**Proteins in a membrane fraction of human NCCIT embryonal carcinoma cells (rows 1–484 of 3391)**

NCCIT is a human cell line derived from a germ cell tumour with embryonal carcinoma features, and it is known to express human endogenous retrovirus K (HML-2) elements. To look for retroviral and host membrane proteins, cultured cells were homogenized and sonicated. Intact cells, nuclei and debris were removed by low-speed centrifugation, and the membranes were then pelleted by ultracentrifugation. The proteins were digested and analysed by label-free LC-MS/MS, with the searches extended to translated HML-2 sequences.

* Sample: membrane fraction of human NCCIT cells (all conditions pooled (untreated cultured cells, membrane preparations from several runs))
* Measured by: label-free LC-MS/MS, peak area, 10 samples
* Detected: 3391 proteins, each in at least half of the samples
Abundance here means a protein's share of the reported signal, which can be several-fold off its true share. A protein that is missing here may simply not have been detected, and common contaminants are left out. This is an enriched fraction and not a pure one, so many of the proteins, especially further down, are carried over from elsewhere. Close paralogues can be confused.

gene_name	accession	amount (%)	annotated_in
ACTG1	P63261	2.2	cytoplasm and cytoskeleton
H2BC5	P58876	1.9	nucleus and chromosome
H2AC12	Q96KK5	1.8	nucleus and chromosome
H2AC20	Q16777	1.8	nucleus and chromosome
POTEE	Q6S8J3	1.7	
H2BC21	Q16778	1.7	nucleus and chromosome
H2BC26	Q8N257	1.6	nucleus and chromosome
GAPDH	P04406	1.4	cytoplasm and cytosol
POTEJ	P0CG39	1.3	
H2AX	P16104	1.2	nucleus and chromosome
H4C1	P62805	1	nucleus and chromosome
EEF1A1	P68104	1	cytoplasm and nucleus
EEF1A2	Q05639	0.88	endoplasmic reticulum
H2AZ2	Q71UI9	0.82	nucleus and chromosome
H2AC21	Q8IUE6	0.74	nucleus and chromosome
H3C1	P68431	0.73	nucleus and chromosome
H3-3A	P84243	0.73	nucleus and chromosome
H3C15	Q71DI3	0.73	nucleus and chromosome
SLC25A5	P05141	0.71	mitochondrion and membrane
SLC25A6	P12236	0.69	mitochondrion and membrane
H3-7	Q5TEC6	0.68	nucleus and chromosome
SLC25A4	P12235	0.66	mitochondrion and membrane
H1-3	P16402	0.61	nucleus and chromosome
TUBB	P07437	0.59	cytoplasm and cytoskeleton
TUBB2A	Q13885	0.59	cytoplasm and cytoskeleton
TUBB4B	P68371	0.57	cytoplasm and cytoskeleton
HSPD1	P10809	0.55	mitochondrion
TUBB4A	P04350	0.51	cytoplasm and cytoskeleton
HSPA5	P11021	0.51	endoplasmic reticulum and melanosome
VDAC1	P21796	0.5	mitochondrion and cell membrane
ATP5F1B	P06576	0.5	mitochondrion
ACTBL2	Q562R1	0.49	cytoplasm and cytoskeleton
HSP90B1	P14625	0.48	endoplasmic reticulum and sarcoplasmic reticulum lumen
PDIA3	P30101	0.47	endoplasmic reticulum and melanosome
ATP5F1A	P25705	0.47	mitochondrion and cell membrane
HSPA8	P11142	0.44	cytoplasm and melanosome
TUBB3	Q13509	0.41	cytoplasm and cytoskeleton
TUBA1A	Q71U36	0.4	cytoplasm and cytoskeleton
HNRNPA1	P09651	0.4	nucleus and cytoplasm
HSP90AB1	P08238	0.38	cytoplasm and melanosome
PHB1	P35232	0.38	mitochondrion and nucleus
HSPA9	P38646	0.38	mitochondrion and nucleus
PRDX1	Q06830	0.36	cytoplasm and melanosome
PDIA6	Q15084	0.36	endoplasmic reticulum and cell membrane
EZR	P15311	0.36	apical cell membrane and cell projection
ENO1	P06733	0.35	cytoplasm and cell membrane
HSPA2	P54652	0.34	cytoplasm and cytoskeleton
TUBB8	Q3ZCM7	0.33	cytoplasm and cytoskeleton
PHB2	Q99623	0.33	mitochondrion and cytoplasm
CANX	P27824	0.32	endoplasmic reticulum and mitochondrion
TUBB6	Q9BUF5	0.32	cytoplasm and cytoskeleton
MSN	P26038	0.3	cell membrane and cytoplasm
HSP90AA1	P07900	0.27	nucleus and cytoplasm
RDX	P35241	0.27	cell membrane and cytoplasm
VDAC2	P45880	0.26	mitochondrion and membrane
H1-6	P22492	0.26	nucleus and chromosome
MDH2	P40926	0.26	mitochondrion
HSPE1	P61604	0.26	mitochondrion
HNRNPC	P07910	0.25	nucleus
H1-1	Q02539	0.25	nucleus and chromosome
PGRMC1	O00264	0.25	microsome membrane and smooth endoplasmic reticulum membrane
RPLP2	P05387	0.24	
PPIB	P23284	0.23	virion and endoplasmic reticulum
CALR	P27797	0.22	endoplasmic reticulum and cytoplasm
BANF1	O75531	0.21	nucleus and chromosome
RPL4	P36578	0.2	cytoplasm
GNB1	P62873	0.2	
SERPINH1	P50454	0.2	endoplasmic reticulum
HNRNPA2B1	P22626	0.2	nucleus and nucleoplasm
HNRNPK	P61978	0.2	cytoplasm and nucleus
RPS27A	P62979	0.19	cytoplasm and nucleus
VDAC3	Q9Y277	0.19	mitochondrion and membrane
UBA52	P62987	0.18	cytoplasm and nucleus
HNRNPU	Q00839	0.18	nucleus and chromosome
ATP1A1	P05023	0.18	cell membrane and basolateral cell membrane
RPL6	Q02878	0.18	cytoplasm and cytosol
HSP90AB3P	Q58FF7	0.18	cytoplasm
PARP1	P09874	0.18	chromosome and nucleus
ANXA2	P07355	0.18	secreted and extracellular space
P4HB	P07237	0.18	endoplasmic reticulum and melanosome
TUFM	P49411	0.17	mitochondrion
LRRC59	Q96AG4	0.17	microsome membrane and endoplasmic reticulum
PKM	P14618	0.17	cytoplasm and nucleus
RPL3	P39023	0.17	nucleus and nucleolus
ATP5PO	P48047	0.17	mitochondrion
PPIA	P62937	0.17	cytoplasm and secreted
SLC25A3	Q00325	0.17	mitochondrion
H2BC19P	Q6DRA6	0.17	nucleus and chromosome
ERP29	P30040	0.17	endoplasmic reticulum and melanosome
VIM	P08670	0.17	cytoplasm and cytoskeleton
RPL7A	P62424	0.17	cytoplasm
RPS7	P62081	0.17	cytoplasm and cytoskeleton
PCBP2	Q15366	0.16	nucleus and cytoplasm
HMGB1	P09429	0.16	nucleus and chromosome
EEF2	P13639	0.16	cytoplasm and nucleus
RPN1	P04843	0.16	endoplasmic reticulum and melanosome
RPL13	P26373	0.16	cytoplasm
NPM1	P06748	0.16	nucleus and nucleolus
HNRNPCL2	B2RXH8	0.16	nucleus
CFL1	P23528	0.16	nucleus and cytoplasm
RPLP0	P05388	0.15	nucleus and cytoplasm
ATP1A3	P13637	0.15	cell membrane
HSP90AB4P	Q58FF6	0.15	cytoplasm
RPL7	P18124	0.15	cytoplasm
TFRC	P02786	0.15	cell membrane and melanosome
RPL10A	P62906	0.14	cytoplasm
RPL14	P50914	0.14	cytoplasm
HNRNPM	P52272	0.14	nucleus and nucleolus
RPS8	P62241	0.13	cytoplasm and membrane
NONO	Q15233	0.13	nucleus and nucleolus
PRDX4	Q13162	0.13	cytoplasm and endoplasmic reticulum
HSD17B12	Q53GQ0	0.13	endoplasmic reticulum
RAB1B	Q9H0U4	0.13	cytoplasm and membrane
RAB1A	P62820	0.13	Golgi and endoplasmic reticulum
RPL12	P30050	0.13	cytoplasm
PCBP1	Q15365	0.13	nucleus and cytoplasm
RPL18	Q07020	0.13	cytoplasm and cytosol
RPL27A	P46776	0.13	cytoplasm
RAB10	P61026	0.13	cytoplasmic vesicle membrane and Golgi
XRCC6	P12956	0.13	nucleus and chromosome
DDOST	P39656	0.13	endoplasmic reticulum
RPS13	P62277	0.13	cytoplasm and nucleus
RPS4X	P62701	0.12	cytoplasm and nucleus
GSTP1	P09211	0.12	cytoplasm and mitochondrion
RPL27	P61353	0.12	cytoplasm and cytosol
SFPQ	P23246	0.12	nucleus and cytoplasm
COX4I1	P13073	0.12	mitochondrion
MATR3	P43243	0.12	nucleus
PRDX2	P32119	0.12	cytoplasm
ATP1A2	P50993	0.12	membrane and cell membrane
RAN	P62826	0.12	nucleus and cytoplasm
EIF4A1	P60842	0.12	cytoplasm and perinuclear region
BSG	P35613	0.12	melanosome and cell membrane
HNRNPL	P14866	0.12	nucleus and nucleoplasm
TUBAL3	A6NHL2	0.12	cytoplasm and cytoskeleton
RPL15	P61313	0.12	cytoplasm
CLIC4	Q9Y696	0.12	cytoplasm and cytoskeleton
RPL8	P62917	0.12	cytoplasm
SLC16A1	P53985	0.11	cell membrane and basolateral cell membrane
TRAP1	Q12931	0.11	mitochondrion
RPS3A	P61247	0.11	cytoplasm and nucleus
PRKCSH	P14314	0.11	endoplasmic reticulum
FLNA	P21333	0.11	cytoplasm and cell cortex
RPLP1	P05386	0.11	
EEF1G	P26641	0.11	
PHGDH	O43175	0.11	
PCBP3	P57721	0.11	cytoplasm
LRPPRC	P42704	0.11	mitochondrion and nucleus
ATP5PD	O75947	0.11	mitochondrion
HSP90B2P	Q58FF3	0.11	
RPL21	P46778	0.11	cytoplasm and cytosol
HSD17B4	P51659	0.11	peroxisome
EIF4A2	Q14240	0.11	
COX5A	P20674	0.11	mitochondrion
RCC2	Q9P258	0.11	nucleus and nucleolus
IMMT	Q16891	0.11	mitochondrion
UGP2	Q16851	0.11	cytoplasm
GANAB	Q14697	0.11	endoplasmic reticulum and Golgi
HNRNPA3	P51991	0.11	nucleus
HADHA	P40939	0.11	mitochondrion
RPL11	P62913	0.1	nucleus and nucleolus
RPS2	P15880	0.1	cytoplasm and nucleus
RPL17	P18621	0.1	cytoplasm
MYH9	P35579	0.1	cytoplasm and cytoskeleton
HSD17B10	Q99714	0.1	mitochondrion
YWHAH	Q04917	0.1	
RPL13A	P40429	0.1	cytoplasm
ATP1B3	P54709	0.1	apical cell membrane and basolateral cell membrane
YWHAB	P31946	0.1	cytoplasm and melanosome
C1QBP	Q07021	0.1	mitochondrion and nucleus
RPL23	P62829	0.1	cytoplasm
RPL31	P62899	0.1	cytoplasm
IGF2BP1	Q9NZI8	0.1	nucleus and cytoplasm
KRT18	P05783	0.1	nucleus and cytoplasm
YWHAG	P61981	0.1	cytoplasm and cytosol
RAB8A	P61006	0.099	cell membrane and Golgi
RBMX	P38159	0.098	nucleus
PDIA4	P13667	0.098	endoplasmic reticulum and melanosome
MYH10	P35580	0.098	cell projection and lamellipodium
CS	O75390	0.097	mitochondrion
RPS14	P62263	0.097	cytoplasm and nucleus
ALDOA	P04075	0.097	cytoplasm and myofibril
RPS19	P39019	0.097	cytoplasm and nucleus
DDX5	P17844	0.096	nucleus and nucleolus
RPS5	P46782	0.096	cytoplasm and nucleus
RAB8B	Q92930	0.096	cell membrane and cytoplasmic vesicle
RPL28	P46779	0.096	cytoplasm
RAB39A	Q14964	0.095	cell membrane and cytoplasmic vesicle
ATP5PB	P24539	0.095	mitochondrion
RPL19	P84098	0.095	cytoplasm
RAB35	Q15286	0.095	cell membrane and membrane
RPL30	P62888	0.094	cytoplasm
RHOA	P61586	0.094	cell membrane and cytoplasm
XRCC5	P13010	0.093	nucleus and nucleolus
RPL10	P27635	0.093	cytoplasm
ATP5F1C	P36542	0.092	mitochondrion
H1-0	P07305	0.092	nucleus and chromosome
RPS25	P62851	0.092	cytoplasm
RPL23A	P62750	0.091	cytoplasm and nucleus
HSPA1A	P0DMV8	0.091	cytoplasm and nucleus
LMNB1	P20700	0.091	nucleus
RAB39B	Q96DA2	0.091	cell membrane and cytoplasmic vesicle membrane
RPS16	P62249	0.091	cytoplasm and nucleus
SLC3A2	P08195	0.091	apical cell membrane and cell membrane
RPL24	P83731	0.091	cytoplasm
RPS18	P62269	0.091	cytoplasm
DDX39B	Q13838	0.091	nucleus and cytoplasm
BCAP31	P51572	0.09	endoplasmic reticulum
PTBP1	P26599	0.09	nucleus
KHDRBS1	Q07666	0.089	nucleus and cytoplasm
RAB7A	P51149	0.089	cytoplasmic vesicle and phagosome membrane
ILF3	Q12906	0.089	nucleus and nucleolus
RPS11	P62280	0.088	cytoplasm and nucleus
HMGA1	P17096	0.088	nucleus and chromosome
RPS3	P23396	0.088	cytoplasm and nucleus
RAB30	Q15771	0.088	membrane and Golgi
COX7A2	P14406	0.088	mitochondrion
SHMT2	P34897	0.088	mitochondrion and cytoplasm
RPS4Y1	P22090	0.087	
DDX17	Q92841	0.087	nucleus and nucleolus
ATP5MG	O75964	0.086	mitochondrion
EIF5A	P63241	0.085	cytoplasm and nucleus
PGK1	P00558	0.085	cytoplasm and cytosol
PRDX3	P30048	0.085	mitochondrion and cytoplasm
PFN1	P07737	0.084	cytoplasm and cytoskeleton
PLS3	P13797	0.084	cytoplasm
GNB2	P62879	0.084	cytoplasm and perinuclear region
CLTC	Q00610	0.084	cytoplasmic vesicle membrane and membrane
SERBP1	Q8NC51	0.083	cytoplasm and nucleus
RPS9	P46781	0.083	cytoplasm and nucleus
RAB43	Q86YS6	0.083	cytoplasmic vesicle and phagosome
RPS20	P60866	0.083	cytoplasm
RPL9	P32969	0.083	cytoplasm
UQCRC2	P22695	0.082	mitochondrion
KPNB1	Q14974	0.082	cytoplasm and nucleus
RAP1A	P62834	0.082	cell membrane and cytoplasm
DDX39A	O00148	0.082	nucleus and cytoplasm
COX5B	P10606	0.081	mitochondrion
RPL22	P35268	0.08	cytoplasm
COX6B1	P14854	0.08	mitochondrion
RPL34	P49207	0.08	cytoplasm and cytosol
RAB4B	P61018	0.08	cell membrane and early endosome membrane
CALM2	P0DP24	0.079	cytoplasm and cytoskeleton
AIFM1	O95831	0.078	mitochondrion and cytoplasm
RAC1	P63000	0.078	cell membrane and melanosome
RPL35	P42766	0.078	cytoplasm
RPL32	P62910	0.078	cytoplasm
MACROH2A1	O75367	0.077	nucleus and chromosome
RBMXL1	Q96E39	0.077	nucleus
PA2G4	Q9UQ80	0.077	cytoplasm and nucleus
HMGB3	O15347	0.077	nucleus and chromosome
PGRMC2	O15173	0.077	membrane and nucleus
HSP90AA4P	Q58FG1	0.077	cytoplasm
RAB12	Q6IQ22	0.076	recycling endosome membrane and lysosome
GNB4	Q9HAV0	0.076	
HADHB	P55084	0.075	mitochondrion and endoplasmic reticulum
EEF1B2	P24534	0.075	
ATP5PF	P18859	0.074	mitochondrion
HMGB2	P26583	0.074	nucleus and chromosome
ACTN1	P12814	0.074	cytoplasm and cytoskeleton
L1TD1	Q5T7N2	0.073	
RAB4A	P20338	0.073	membrane and cytoplasm
CYCS	P99999	0.073	mitochondrion
SLC1A5	Q15758	0.073	cell membrane and melanosome
ACTN4	O43707	0.073	nucleus and cytoplasm
RPS6	P62753	0.073	cytoplasm and nucleus
GAPDHS	O14556	0.073	cytoplasm
ATAD3A	Q9NVI7	0.073	mitochondrion
ILF2	Q12905	0.072	nucleus and nucleolus
CAP1	Q01518	0.072	cell membrane
CFL2	Q9Y281	0.071	nucleus and cytoplasm
RPL26L1	Q9UNX3	0.071	
RPL26	P61254	0.071	cytoplasm
TOMM40	O96008	0.071	mitochondrion
MYL6	P60660	0.07	
MT-CO2	P00403	0.07	mitochondrion
GNAI3	P08754	0.07	cytoplasm and cell membrane
RAB13	P51153	0.07	cell membrane and cytoplasmic vesicle membrane
RAB33B	Q9H082	0.069	Golgi and preautophagosomal structure membrane
STOML2	Q9UJZ1	0.069	cell membrane and mitochondrion
RPL36	Q9Y3U8	0.069	cytoplasm and cytosol
DHX9	Q08211	0.069	nucleus and nucleoplasm
SEC22B	O75396	0.068	endoplasmic reticulum and Golgi
RPN2	P04844	0.068	endoplasmic reticulum
EIF5A2	Q9GZV4	0.068	cytoplasm and nucleus
GNA12	Q03113	0.067	cell membrane and lateral cell membrane
SPTBN1	Q01082	0.067	cytoplasm and cytoskeleton
TXNDC5	Q8NBS9	0.067	endoplasmic reticulum
SLC2A3	P11169	0.067	cell membrane and perikaryon
TRIM28	Q13263	0.066	nucleus
RPS15A	P62244	0.066	cytoplasm and nucleus
RPS12	P25398	0.066	cytoplasm and nucleus
NSDHL	Q15738	0.066	endoplasmic reticulum and lipid droplet
AK4	P27144	0.066	mitochondrion
HNRNPD	Q14103	0.065	nucleus and cytoplasm
HYOU1	Q9Y4L1	0.065	endoplasmic reticulum
SSR4	P51571	0.065	endoplasmic reticulum
CHCHD3	Q9NX63	0.065	mitochondrion and cytoplasm
FLNB	O75369	0.065	cytoplasm and cell cortex
BASP1	P80723	0.065	cell membrane and cell projection
RHOC	P08134	0.064	cell membrane and cleavage furrow
LMNA	P02545	0.064	nucleus and nucleoplasm
NCL	P19338	0.064	nucleus and nucleolus
ATAD3B	Q5T9A4	0.064	mitochondrion
PRKDC	P78527	0.063	nucleus and nucleolus
DNMT3B	Q9UBC3	0.063	nucleus
GLUD1	P00367	0.063	mitochondrion and endoplasmic reticulum
GNAI1	P63096	0.063	nucleus and cytoplasm
ATP4A	P20648	0.062	apical cell membrane
EEF1D	P29692	0.062	nucleus
IGF2BP3	O00425	0.062	nucleus and cytoplasm
RPS10	P46783	0.062	cytoplasm and nucleus
GNAI2	P04899	0.062	cytoplasm and cytoskeleton
FLNC	Q14315	0.06	cytoplasm and membrane
DES	P17661	0.06	cytoplasm and myofibril
MARCKSL1	P49006	0.06	cytoplasm and cytoskeleton
RCN2	Q14257	0.059	endoplasmic reticulum
RPL35A	P18077	0.059	cytoplasm
RAB6A	P20340	0.058	Golgi and cytoplasmic vesicle
CD9	P21926	0.058	cell membrane and membrane
GNAO1	P09471	0.057	cell membrane and membrane
MTCH2	Q9Y6C9	0.057	mitochondrion
HNRNPR	O43390	0.057	nucleus and microsome
GOT2	P00505	0.057	mitochondrion and cell membrane
UQCRC1	P31930	0.056	mitochondrion
THY1	P04216	0.056	cell membrane
FXR1	P51114	0.056	cytoplasm and cytoplasmic ribonucleoprotein granule
RAB6B	Q9NRW1	0.056	Golgi and endoplasmic reticulum
RAB3D	O95716	0.056	cell membrane
RAB3A	P20336	0.056	cytoplasm and cytosol
RPS27	P42677	0.056	cytoplasm and nucleus
RPS26	P62854	0.056	cytoplasm and cytosol
RAC3	P60763	0.056	cytoplasm and endomembrane system
CYB5R3	P00387	0.055	endoplasmic reticulum and mitochondrion
FASN	P49327	0.055	cytoplasm and melanosome
RAB3B	P20337	0.055	cell membrane and Golgi
FBL	P22087	0.055	nucleus and nucleolus
ATP5MF	P56134	0.055	mitochondrion
SPTAN1	Q13813	0.055	cytoplasm and cytoskeleton
TMED10	P49755	0.054	endoplasmic reticulum and Golgi
TMPO	P42166	0.054	nucleus and chromosome
RACK1	P63244	0.053	cell membrane and cytoplasm
RPL29	P47914	0.053	cytoplasm
RPS15	P62841	0.053	cytoplasm
RPS23	P62266	0.052	cytoplasm and cytosol
RAB14	P61106	0.052	recycling endosome and early endosome membrane
UQCRH	P07919	0.052	mitochondrion
ATP2A2	P16615	0.051	endoplasmic reticulum and sarcoplasmic reticulum membrane
CDC42	P60953	0.051	cell membrane and cytoplasm
HNRNPF	P52597	0.051	nucleus and nucleoplasm
CCT3	P49368	0.051	cytoplasm
SFXN1	Q9H9B4	0.051	mitochondrion
IGF2BP2	Q9Y6M1	0.051	nucleus and cytoplasm
CTSD	P07339	0.051	lysosome and melanosome
RPL36A	P83881	0.051	cytoplasm
SYNCRIP	O60506	0.05	cytoplasm and microsome
RPL18A	Q02543	0.049	cytoplasm
AGPS	O00116	0.049	peroxisome
RPL10L	Q96L21	0.049	cytoplasm
LCP1	P13796	0.049	cytoplasm and cytoskeleton
GNAS	P63092	0.049	cell membrane
CCT4	P50991	0.049	cytoplasm and melanosome
RPL36AL	Q969Q0	0.049	cytoplasm
ACO2	Q99798	0.049	mitochondrion
RPL5	P46777	0.049	cytoplasm and nucleus
LMAN2	Q12907	0.049	endoplasmic reticulum and Golgi
ATP5ME	P56385	0.049	mitochondrion
CCT2	P78371	0.048	cytoplasm
ECHS1	P30084	0.048	mitochondrion
ECH1	Q13011	0.048	mitochondrion and peroxisome
CYC1	P08574	0.048	mitochondrion
MYH14	Q7Z406	0.047	
RAB11B	Q15907	0.047	recycling endosome membrane and cytoplasmic vesicle
RAB11A	P62491	0.047	cell membrane and endosome membrane
ACSL3	O95573	0.047	mitochondrion and peroxisome
PABPC1	P11940	0.047	cytoplasm and stress granule
DHCR24	Q15392	0.047	endoplasmic reticulum and Golgi
RPSA	P08865	0.047	cell membrane and cytoplasm
COX6C	P09669	0.046	mitochondrion
TOP1	P11387	0.046	nucleus and nucleolus
VAMP2	P63027	0.046	cytoplasmic vesicle and secretory vesicle
CALU	O43852	0.046	endoplasmic reticulum and Golgi
SEPTIN2	Q15019	0.046	cytoplasm and cytoskeleton
GLUD2	P49448	0.046	mitochondrion
LAMP1	P11279	0.046	lysosome and endosome membrane
SLIRP	Q9GZT3	0.046	mitochondrion and nucleus
SLC25A11	Q02978	0.046	mitochondrion
PLS1	Q14651	0.046	cytoplasm and cell projection
RPS24	P62847	0.046	cytoplasm and nucleus
HNRNPH1	P31943	0.045	nucleus and nucleoplasm
EIF4A3	P38919	0.045	nucleus and cytoplasm
TMED9	Q9BVK6	0.045	endoplasmic reticulum and Golgi
EIF4G1	Q04637	0.045	cytoplasm and nucleus
VAMP3	Q15836	0.044	early endosome membrane and recycling endosome membrane
APEX1	P27695	0.044	nucleus and nucleolus
NAP1L1	P55209	0.044	nucleus and melanosome
GDF3	Q9NR23	0.044	secreted and cytoplasm
RAB5C	P51148	0.044	cell membrane and early endosome membrane
ERP44	Q9BS26	0.044	endoplasmic reticulum
AK2	P54819	0.044	mitochondrion
CNPY2	Q9Y2B0	0.044	endoplasmic reticulum
RPS17	P08708	0.043	cytoplasm and nucleus
NDUFS3	O75489	0.043	mitochondrion
GNA13	Q14344	0.043	cell membrane and melanosome
PABPC3	Q9H361	0.043	cytoplasm
SDHA	P31040	0.043	mitochondrion
NDUFA4	O00483	0.043	mitochondrion
CCDC47	Q96A33	0.043	endoplasmic reticulum and rough endoplasmic reticulum membrane
PSAP	P07602	0.043	lysosome and secreted
DDX3X	O00571	0.043	cell membrane and nucleus
RPS27L	Q71UM5	0.043	
LDHB	P07195	0.043	cytoplasm and mitochondrion
LMAN1	P49257	0.042	endoplasmic reticulum and Golgi
UQCRFS1	P47985	0.042	mitochondrion
TECR	Q9NZ01	0.042	endoplasmic reticulum
HNRNPA0	Q13151	0.042	nucleus
SEPTIN9	Q9UHD8	0.042	cytoplasm and cytoskeleton
ETFA	P13804	0.042	mitochondrion
DYNC1H1	Q14204	0.042	cytoplasm and cytoskeleton
CLTCL1	P53675	0.042	cytoplasmic vesicle membrane and membrane
MYL6B	P14649	0.041	
VAT1	Q99536	0.041	cytoplasm and mitochondrion
RPL37A	P61513	0.041	cytoplasm
F11R	Q9Y624	0.041	cell junction and tight junction
SDHB	P21912	0.041	mitochondrion
SEPTIN7	Q16181	0.041	cytoplasm and chromosome
EPB41L2	O43491	0.041	cytoplasm and cytoskeleton
RPL38	P63173	0.041	cytoplasm
DDX21	Q9NR30	0.041	nucleus and nucleolus
CROCC	Q5TZA2	0.041	cytoplasm and cytoskeleton
PPP1CA	P62136	0.04	cytoplasm and nucleus
PPP1CC	P36873	0.04	cytoplasm and nucleus
DNMT3A	Q9Y6K1	0.04	nucleus and chromosome
SRP14	P37108	0.04	cytoplasm
LMNB2	Q03252	0.04	nucleus
SNAP23	O00161	0.04	cell membrane and synapse
SLC25A13	Q9UJS0	0.04	mitochondrion
PPP1CB	P62140	0.04	cytoplasm and nucleus
DLAT	P10515	0.04	mitochondrion
PRPF19	Q9UMS4	0.039	nucleus and nucleoplasm
ATP2A3	Q93084	0.039	nucleus and endoplasmic reticulum
PDHB	P11177	0.039	mitochondrion
NDUFS1	P28331	0.039	mitochondrion
SRP9	P49458	0.039	cytoplasm
RALA	P11233	0.039	cell membrane and cleavage furrow
TCP1	P17987	0.039	cytoplasm and cytosol
TMX1	Q9H3N1	0.039	endoplasmic reticulum and mitochondrion
OPA1	O60313	0.039	mitochondrion
SNU13	P55769	0.039	nucleus and nucleolus
MYL12A	P19105	0.038	
VAPA	Q9P0L0	0.038	endoplasmic reticulum and cell membrane
SSR1	P43307	0.038	endoplasmic reticulum
SCP2	P22307	0.038	peroxisome and cytoplasm
ATP5F1D	P30049	0.038	mitochondrion
ANXA5	P08758	0.038	
NME2	P22392	0.038	cytoplasm and cell projection
TXNDC12	O95881	0.038	endoplasmic reticulum
NDUFB10	O96000	0.038	mitochondrion
G3BP1	Q13283	0.038	cytoplasm and cytosol
LONP1	P36776	0.038	mitochondrion
CCT6A	P40227	0.038	cytoplasm
KPNA2	P52292	0.038	cytoplasm and nucleus
RTN3	O95197	0.038	endoplasmic reticulum and Golgi
NIPSNAP1	Q9BPW8	0.038	mitochondrion
NDUFAB1	O14561	0.037	mitochondrion
PRDX5	P30044	0.037	mitochondrion and cytoplasm
SLC25A24	Q6NUK1	0.037	mitochondrion
HACD3	Q9P035	0.037	endoplasmic reticulum
ETFB	P38117	0.037	mitochondrion
ACSL4	O60488	0.037	mitochondrion and peroxisome
FAM162A	Q96A26	0.037	mitochondrion
VAPB	O95292	0.037	endoplasmic reticulum
RALY	Q9UKM9	0.037	nucleus
TMT1A	Q9H8H3	0.036	lipid droplet and endoplasmic reticulum
RPS29	P62273	0.036	cytoplasm and cytosol
MACROH2A2	Q9P0M6	0.036	nucleus and chromosome
PPT1	P50897	0.036	lysosome and secreted
VCP	P55072	0.036	cytoplasm and cytosol
ATP5F1E	P56381	0.036	mitochondrion
RPS28	P62857	0.036	cytoplasm and cytosol
RCC1	P18754	0.036	nucleus and chromosome
PDHA1	P08559	0.036	mitochondrion
RTN4	Q9NQC3	0.035	endoplasmic reticulum and cell membrane
EFTUD2	Q15029	0.035	nucleus

Alongside cytoskeletal actin and tubulin, the most abundant proteins include inner mitochondrial membrane carriers (SLC25A4–6), VDAC1, ATP synthase subunits and prohibitins. Endoplasmic reticulum chaperones such as BiP, endoplasmin, PDIA3, PDIA6 and calnexin are also prominent, which fits a crude membrane pellet rich in mitochondria and ER. The many core histones point to chromatin carried over into the fraction, and closely related histone, actin and tubulin paralogues probably share most of their peptides. The same applies to the POTE ankyrin proteins, whose C-terminal actin-like domain means their signal probably comes largely from actin peptides. HSPA2, a testis-enriched chaperone in keeping with the germ cell origin of the line, also shares many peptides with other HSP70s.